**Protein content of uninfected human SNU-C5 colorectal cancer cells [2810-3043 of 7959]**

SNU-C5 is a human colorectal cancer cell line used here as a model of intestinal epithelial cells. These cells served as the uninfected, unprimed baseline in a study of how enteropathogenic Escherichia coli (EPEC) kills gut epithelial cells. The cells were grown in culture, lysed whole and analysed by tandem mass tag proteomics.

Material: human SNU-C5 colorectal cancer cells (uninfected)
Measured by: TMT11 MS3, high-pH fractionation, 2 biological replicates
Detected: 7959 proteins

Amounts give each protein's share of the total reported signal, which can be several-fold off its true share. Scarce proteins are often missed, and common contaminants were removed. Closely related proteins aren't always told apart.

| rank | gene name | description | amount (ppm) |
| --- | --- | --- | --- |
| 2810 | PDIA5 | Protein disulfide-isomerase A5 | 83 |
| 2811 | CDK4 | Cyclin-dependent kinase 4 | 83 |
| 2812 | LEO1 | RNA polymerase-associated protein LEO1 | 83 |
| 2813 | PSMF1 | Proteasome inhibitor PI31 subunit | 83 |
| 2814 | POLR2J | DNA-directed RNA polymerase II subunit RPB11-a | 83 |
| 2815 | GTF2E2 | Transcription initiation factor IIE subunit beta | 83 |
| 2816 | COPS8 | COP9 signalosome complex subunit 8 | 83 |
| 2817 | SNF8 | Vacuolar-sorting protein SNF8 | 83 |
| 2818 | ATP6AP2 | Renin receptor | 83 |
| 2819 | MAP2K3 | Dual specificity mitogen-activated protein kinase kinase 3 | 83 |
| 2820 | GSK3B | Glycogen synthase kinase-3 beta | 83 |
| 2821 | INTS3 | Integrator complex subunit 3 | 83 |
| 2822 | MRPL43 | Large ribosomal subunit protein mL43 | 82 |
| 2823 | FAH | Fumarylacetoacetase | 82 |
| 2824 | RPL22 | Large ribosomal subunit protein eL22 | 82 |
| 2825 | OSBPL9 | Oxysterol-binding protein-related protein 9 | 82 |
| 2826 | MRPS12 | Small ribosomal subunit protein uS12m | 82 |
| 2827 | PIK3R4 | Phosphoinositide 3-kinase regulatory subunit 4 | 82 |
| 2828 | ANO6 | Anoctamin-6 | 82 |
| 2829 | VPS37B | Vacuolar protein sorting-associated protein 37B | 82 |
| 2830 | NUB1 | NEDD8 ultimate buster 1 | 82 |
| 2831 | MRPL20 | Large ribosomal subunit protein bL20m | 82 |
| 2832 | METTL13 | eEF1A lysine and N-terminal methyltransferase | 82 |
| 2833 | RAB13 | Ras-related protein Rab-13 | 82 |
| 2834 | APOL2 | Apolipoprotein L2 | 82 |
| 2835 | PGRMC2 | Membrane-associated progesterone receptor component 2 | 82 |
| 2836 | MED14 | Mediator of RNA polymerase II transcription subunit 14 | 82 |
| 2837 | ISCU | Iron-sulfur cluster assembly enzyme ISCU | 82 |
| 2838 | PIGT | GPI-anchor transamidase component PIGT | 82 |
| 2839 | DGLUCY | D-glutamate cyclase, mitochondrial | 82 |
| 2840 | PAWR | PRKC apoptosis WT1 regulator protein | 82 |
| 2841 | CKS1B | Cyclin-dependent kinases regulatory subunit 1 | 82 |
| 2842 | COX6B1 | Cytochrome c oxidase subunit 6B1 | 82 |
| 2843 | MED15 | Mediator of RNA polymerase II transcription subunit 15 | 82 |
| 2844 | MBD2 | Methyl-CpG-binding domain protein 2 | 81 |
| 2845 | MAN2A1 | Alpha-mannosidase 2 | 81 |
| 2846 | TIMM9 | Mitochondrial import inner membrane translocase subunit Tim9 | 81 |
| 2847 | MRRF | Ribosome-recycling factor, mitochondrial | 81 |
| 2848 | CNOT9 | CCR4-NOT transcription complex subunit 9 | 81 |
| 2849 | PTPRE | Receptor-type tyrosine-protein phosphatase epsilon | 81 |
| 2850 | ENY2 | Transcription and mRNA export factor ENY2 | 81 |
| 2851 | SLC25A22 | Mitochondrial glutamate carrier 1 | 81 |
| 2852 | SMC6 | Structural maintenance of chromosomes protein 6 | 81 |
| 2853 | FUNDC2 | FUN14 domain-containing protein 2 | 81 |
| 2854 | DDX52 | Probable ATP-dependent RNA helicase DDX52 | 81 |
| 2855 | TOP3B | DNA topoisomerase 3-beta-1 | 81 |
| 2856 | RBM5 | RNA-binding protein 5 | 81 |
| 2857 | TRAM1 | Translocating chain-associated membrane protein 1 | 80 |
| 2858 | RIC8A | Chaperone Ric-8A | 80 |
| 2859 | GTF3C3 | General transcription factor 3C polypeptide 3 | 80 |
| 2860 | USP19 | Ubiquitin carboxyl-terminal hydrolase 19 | 80 |
| 2861 | EMC3 | ER membrane protein complex subunit 3 | 80 |
| 2862 | ELP3 | Elongator complex protein 3 | 80 |
| 2863 | H3-4 | Histone H3.1t | 80 |
| 2864 | KIAA1143 | Uncharacterized protein KIAA1143 | 80 |
| 2865 | KIF14 | Kinesin-like protein KIF14 | 80 |
| 2866 | SUMO1 | Small ubiquitin-related modifier 1 | 80 |
| 2867 | MTHFS | 5-formyltetrahydrofolate cyclo-ligase | 80 |
| 2868 | QSER1 | Glutamine and serine-rich protein 1 | 80 |
| 2869 | DBT | Lipoamide acyltransferase component of branched-chain alpha-keto acid dehydrogenase complex, mitochondrial | 80 |
| 2870 | SLC27A4 | Long-chain fatty acid transport protein 4 | 80 |
| 2871 | TUT7 | Terminal uridylyltransferase 7 | 80 |
| 2872 | AATF | Protein AATF | 80 |
| 2873 | RPL36A | Large ribosomal subunit protein eL42 | 80 |
| 2874 | HMMR | Hyaluronan mediated motility receptor | 80 |
| 2875 | STK26 | Serine/threonine-protein kinase 26 | 80 |
| 2876 | DHRS4 | Dehydrogenase/reductase SDR family member 4 | 79 |
| 2877 | MYCBP2 | E3 ubiquitin-protein ligase MYCBP2 | 79 |
| 2878 | RAB22A | Ras-related protein Rab-22A | 79 |
| 2879 | ZGPAT | Zinc finger CCCH-type with G patch domain-containing protein | 79 |
| 2880 | PRPF38A | Pre-mRNA-splicing factor 38A | 79 |
| 2881 | UBL5 | Ubiquitin-like protein 5 | 79 |
| 2882 | HINT2 | Adenosine 5'-monophosphoramidase HINT2 | 79 |
| 2883 | CFAP298 | Cilia- and flagella-associated protein 298 | 79 |
| 2884 | SEC11A | Signal peptidase complex catalytic subunit SEC11A | 79 |
| 2885 | DENR | Density-regulated protein | 79 |
| 2886 | SLC25A19 | Mitochondrial thiamine pyrophosphate carrier | 79 |
| 2887 | GMFB | Glia maturation factor beta | 79 |
| 2888 | PDCD10 | Programmed cell death protein 10 | 79 |
| 2889 | AAMP | Angio-associated migratory cell protein | 79 |
| 2890 | TRAPPC3 | Trafficking protein particle complex subunit 3 | 79 |
| 2891 | FAR1 | Fatty acyl-CoA reductase 1 | 79 |
| 2892 | RBM47 | RNA-binding protein 47 | 79 |
| 2893 | ABCD1 | ATP-binding cassette sub-family D member 1 | 79 |
| 2894 | BCL10 | B-cell lymphoma/leukemia 10 | 79 |
| 2895 | FOSL1 | Fos-related antigen 1 | 79 |
| 2896 | FNDC3A | Fibronectin type-III domain-containing protein 3A | 79 |
| 2897 | BAX | Apoptosis regulator BAX | 79 |
| 2898 | MRPL2 | Large ribosomal subunit protein uL2m | 79 |
| 2899 | SRSF7 | Serine/arginine-rich splicing factor 7 | 79 |
| 2900 | TRAF2 | TNF receptor-associated factor 2 | 79 |
| 2901 | CELF1 | CUGBP Elav-like family member 1 | 79 |
| 2902 | TRIOBP | TRIO and F-actin-binding protein | 79 |
| 2903 | TMSB10 | Thymosin beta-10 | 79 |
| 2904 | PSME3IP1 | PSME3-interacting protein | 79 |
| 2905 | SNTB2 | Beta-2-syntrophin | 78 |
| 2906 | PTER | N-acetyltaurine hydrolase | 78 |
| 2907 | IFT27 | Intraflagellar transport protein 27 homolog | 78 |
| 2908 | SP1 | Transcription factor Sp1 | 78 |
| 2909 | PRORP | Mitochondrial ribonuclease P catalytic subunit | 78 |
| 2910 | RIDA | 2-iminobutanoate/2-iminopropanoate deaminase | 78 |
| 2911 | ISY1 | Pre-mRNA-splicing factor ISY1 homolog | 78 |
| 2912 | RCOR1 | REST corepressor 1 | 78 |
| 2913 | ACOX1 | Peroxisomal acyl-coenzyme A oxidase 1 | 78 |
| 2914 | MSTO1 | Protein misato homolog 1 | 78 |
| 2915 | TMEM209 | Transmembrane protein 209 | 78 |
| 2916 | ACAD8 | Isobutyryl-CoA dehydrogenase, mitochondrial | 78 |
| 2917 | FXR2 | RNA-binding protein FXR2 | 78 |
| 2918 | SYNRG | Synergin gamma | 78 |
| 2919 | TIMMDC1 | Complex I assembly factor TIMMDC1, mitochondrial | 78 |
| 2920 | GTPBP10 | GTP-binding protein 10 | 78 |
| 2921 | ADA | Adenosine deaminase | 78 |
| 2922 | KIF3A | Kinesin-like protein KIF3A | 78 |
| 2923 | ERI3 | ERI1 exoribonuclease 3 | 78 |
| 2924 | PRPF39 | Pre-mRNA-processing factor 39 | 78 |
| 2925 | PPP3CA | Protein phosphatase 3 catalytic subunit alpha | 78 |
| 2926 | SRSF2 | Serine/arginine-rich splicing factor 2 | 78 |
| 2927 | INTS11 | Integrator complex subunit 11 | 78 |
| 2928 | NDUFC1 | NADH dehydrogenase [ubiquinone] 1 subunit C1, mitochondrial | 78 |
| 2929 | DCAF7 | DDB1- and CUL4-associated factor 7 | 78 |
| 2930 | PPM1F | Protein phosphatase 1F | 78 |
| 2931 | POLR1D | DNA-directed RNA polymerases I and III subunit RPAC2 | 78 |
| 2932 | NUP43 | Nucleoporin Nup43 | 78 |
| 2933 | LIN7C | Protein lin-7 homolog C | 78 |
| 2934 | ZNF787 | Zinc finger protein 787 | 78 |
| 2935 | MRPL14 | Large ribosomal subunit protein uL14m | 78 |
| 2936 | GNA11 | Guanine nucleotide-binding protein subunit alpha-11 | 77 |
| 2937 | MIS18A | Protein Mis18-alpha | 77 |
| 2938 | MTIF2 | Translation initiation factor IF-2, mitochondrial | 77 |
| 2939 | LSM4 | U6 snRNA-associated Sm-like protein LSm4 | 77 |
| 2940 | TIMM8A | Mitochondrial import inner membrane translocase subunit Tim8 A | 77 |
| 2941 | DHX34 | Probable ATP-dependent RNA helicase DHX34 | 77 |
| 2942 | GOLM2 | Protein GOLM2 | 77 |
| 2943 | CKAP2L | Cytoskeleton-associated protein 2-like | 77 |
| 2944 | ORC4 | Origin recognition complex subunit 4 | 77 |
| 2945 | ZBTB7A | Zinc finger and BTB domain-containing protein 7A | 77 |
| 2946 | SREK1 | Splicing regulatory glutamine/lysine-rich protein 1 | 77 |
| 2947 | DIAPH3 | Protein diaphanous homolog 3 | 77 |
| 2948 | POLB | DNA polymerase beta | 77 |
| 2949 | BTF3L4 | Transcription factor BTF3 homolog 4 | 77 |
| 2950 | NEK7 | Serine/threonine-protein kinase Nek7 | 77 |
| 2951 | TM9SF2 | Transmembrane 9 superfamily member 2 | 77 |
| 2952 | COMMD3 | COMM domain-containing protein 3 | 77 |
| 2953 | RFK | Riboflavin kinase | 77 |
| 2954 | PIH1D1 | PIH1 domain-containing protein 1 | 77 |
| 2955 | PCBD1 | Pterin-4-alpha-carbinolamine dehydratase | 77 |
| 2956 | STRN4 | Striatin-4 | 77 |
| 2957 | DCTN4 | Dynactin subunit 4 | 77 |
| 2958 | CRYZL1 | Quinone oxidoreductase-like protein 1 | 77 |
| 2959 | PABPN1 | Polyadenylate-binding protein 2 | 76 |
| 2960 | CCZ1B | Vacuolar fusion protein CCZ1 homolog B | 76 |
| 2961 | TRAPPC11 | Trafficking protein particle complex subunit 11 | 76 |
| 2962 | ATRX | Transcriptional regulator ATRX | 76 |
| 2963 | FRG1 | Protein FRG1 | 76 |
| 2964 | SPECC1 | Cytospin-B | 76 |
| 2965 | WIPF2 | WAS/WASL-interacting protein family member 2 | 76 |
| 2966 | ZNF24 | Zinc finger protein 24 | 76 |
| 2967 | PIK3C3 | Phosphatidylinositol 3-kinase catalytic subunit type 3 | 76 |
| 2968 | POLR2G | DNA-directed RNA polymerase II subunit RPB7 | 76 |
| 2969 | YTHDF1 | YTH domain-containing family protein 1 | 76 |
| 2970 | DLG5 | Disks large homolog 5 | 76 |
| 2971 | GLRX5 | Glutaredoxin-related protein 5, mitochondrial | 76 |
| 2972 | AIDA | Axin interactor, dorsalization-associated protein | 76 |
| 2973 | CFAP20 | Cilia- and flagella-associated protein 20 | 76 |
| 2974 | MAVS | Mitochondrial antiviral-signaling protein | 76 |
| 2975 | FHIP2A | FHF complex subunit HOOK interacting protein 2A | 76 |
| 2976 | HGFAC | Hepatocyte growth factor activator serine protease | 76 |
| 2977 | GIT2 | ARF GTPase-activating protein GIT2 | 76 |
| 2978 | MRPL49 | Large ribosomal subunit protein mL49 | 76 |
| 2979 | PADI1 | Protein-arginine deiminase type-1 | 76 |
| 2980 | ZZEF1 | Zinc finger ZZ-type and EF-hand domain-containing protein 1 | 76 |
| 2981 | GTPBP1 | GTP-binding protein 1 | 76 |
| 2982 | CARHSP1 | Calcium-regulated heat-stable protein 1 | 75 |
| 2983 | RPS19BP1 | Active regulator of SIRT1 | 75 |
| 2984 | RBM7 | RNA-binding protein 7 | 75 |
| 2985 | MTMR6 | Phosphatidylinositol-3,5-bisphosphate 3-phosphatase MTMR6 | 75 |
| 2986 | GINS4 | DNA replication complex GINS protein SLD5 | 75 |
| 2987 | GALNT5 | Polypeptide N-acetylgalactosaminyltransferase 5 | 75 |
| 2988 | DDX51 | ATP-dependent RNA helicase DDX51 | 75 |
| 2989 | TMEM205 | Transmembrane protein 205 | 75 |
| 2990 | ATP6AP1 | V-type proton ATPase subunit S1 | 75 |
| 2991 | VAC14 | Protein VAC14 homolog | 75 |
| 2992 | MRPL13 | Large ribosomal subunit protein uL13m | 75 |
| 2993 | AHCYL1 | S-adenosylhomocysteine hydrolase-like protein 1 | 75 |
| 2994 | FYTTD1 | UAP56-interacting factor | 75 |
| 2995 | MORF4L2 | Mortality factor 4-like protein 2 | 75 |
| 2996 | ERCC2 | General transcription and DNA repair factor IIH helicase subunit XPD | 75 |
| 2997 | CHMP1A | Charged multivesicular body protein 1a | 75 |
| 2998 | INTS10 | Integrator complex subunit 10 | 74 |
| 2999 | PIN4 | Peptidyl-prolyl cis-trans isomerase NIMA-interacting 4 | 74 |
| 3000 | CASP4 | Caspase-4 | 74 |
| 3001 | TASOR | Protein TASOR | 74 |
| 3002 | PSMB8 | Proteasome subunit beta type-8 | 74 |
| 3003 | COX7A2L | Cytochrome c oxidase subunit 7A2-like, mitochondrial | 74 |
| 3004 | PTGR1 | Prostaglandin reductase 1 | 74 |
| 3005 | S100A16 | Protein S100-A16 | 74 |
| 3006 | MORF4L1 | Mortality factor 4-like protein 1 | 74 |
| 3007 | PRPSAP2 | Phosphoribosyl pyrophosphate synthase-associated protein 2 | 74 |
| 3008 | NFIC | Nuclear factor 1 C-type | 74 |
| 3009 | TMX2 | Thioredoxin-related transmembrane protein 2 | 74 |
| 3010 | EHMT1 | Histone-lysine N-methyltransferase EHMT1 | 74 |
| 3011 | HSPA13 | Heat shock 70 kDa protein 13 | 74 |
| 3012 | TTC27 | Tetratricopeptide repeat protein 27 | 74 |
| 3013 | EZH2 | Histone-lysine N-methyltransferase EZH2 | 74 |
| 3014 | RABGEF1 | Rab5 GDP/GTP exchange factor | 74 |
| 3015 | NIF3L1 | NIF3-like protein 1 | 74 |
| 3016 | MRPS28 | Small ribosomal subunit protein bS1m | 74 |
| 3017 | SH3BGRL3 | SH3 domain-binding glutamic acid-rich-like protein 3 | 74 |
| 3018 | PPIP5K2 | Inositol hexakisphosphate and diphosphoinositol-pentakisphosphate kinase 2 | 74 |
| 3019 | CDC45 | Cell division control protein 45 homolog | 74 |
| 3020 | ARIH2 | E3 ubiquitin-protein ligase ARIH2 | 74 |
| 3021 | SETD2 | Histone-lysine N-methyltransferase SETD2 | 74 |
| 3022 | SRP19 | Signal recognition particle 19 kDa protein | 74 |
| 3023 | TOMM5 | Mitochondrial import receptor subunit TOM5 homolog | 74 |
| 3024 | MED16 | Mediator of RNA polymerase II transcription subunit 16 | 74 |
| 3025 | AKAP13 | A-kinase anchor protein 13 | 74 |
| 3026 | NTMT1 | N-terminal Xaa-Pro-Lys N-methyltransferase 1 | 73 |
| 3027 | PKMYT1 | Membrane-associated tyrosine- and threonine-specific cdc2-inhibitory kinase | 73 |
| 3028 | LCMT1 | Leucine carboxyl methyltransferase 1 | 73 |
| 3029 | SLC20A1 | Sodium-dependent phosphate transporter 1 | 73 |
| 3030 | SERPINB8 | Serpin B8 | 73 |
| 3031 | CDC20 | Cell division cycle protein 20 homolog | 73 |
| 3032 | TCEAL4 | Transcription elongation factor A protein-like 4 | 73 |
| 3033 | HOOK2 | Protein Hook homolog 2 | 73 |
| 3034 | SSR4 | Translocon-associated protein subunit delta | 73 |
| 3035 | STEAP3 | Metalloreductase STEAP3 | 73 |
| 3036 | PPP1R18 | Phostensin | 73 |
| 3037 | TBCE | Tubulin-specific chaperone E | 73 |
| 3038 | WFS1 | Wolframin | 73 |
| 3039 | INTS6 | Integrator complex subunit 6 | 73 |
| 3040 | TAOK1 | Serine/threonine-protein kinase TAO1 | 73 |
| 3041 | NT5DC2 | 5'-nucleotidase domain-containing protein 2 | 73 |
| 3042 | RANBP9 | Ran-binding protein 9 | 73 |
| 3043 | SMG7 | Nonsense-mediated mRNA decay factor SMG7 | 73 |